## Bacteroides thetaiotaomicron era, GTPase Era

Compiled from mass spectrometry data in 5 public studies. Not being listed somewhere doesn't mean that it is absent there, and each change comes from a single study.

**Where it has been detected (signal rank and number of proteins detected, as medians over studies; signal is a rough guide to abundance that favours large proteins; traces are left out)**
• cultured cells (Bacteroides thetaiotaomicron with Agathobacter rectalis); #420 of 2000 (1 study)
• cultured cells; #720 of 1900 (4 studies, 370 to 900)

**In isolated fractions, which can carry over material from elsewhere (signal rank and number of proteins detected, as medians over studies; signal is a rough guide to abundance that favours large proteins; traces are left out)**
• cultured cells, membranes; #840 of 3200 (1 study)

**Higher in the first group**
• egg-white protein vs glucose as sole carbon source [Bacteroides thetaiotaomicron VPI-5482 cultures in minimal medium]: 1.5-fold (n=3)
• soy protein vs glucose as sole carbon source [Bacteroides thetaiotaomicron VPI-5482 cultures in minimal medium]: 1.8-fold (n=3)
• BT1221 (G6PDH) deletion vs wild type [whole cells of Bacteroides thetaiotaomicron VPI-5482]: 1.8-fold (n=6)
• rokA (glucokinase) deletion vs wild type [whole cells of Bacteroides thetaiotaomicron VPI-5482]: 2.1-fold (n=5)

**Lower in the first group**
• ppGpp0 in rokA deletion vs rokA deletion alone [whole cells of Bacteroides thetaiotaomicron VPI-5482]: 1.6-fold (n=5)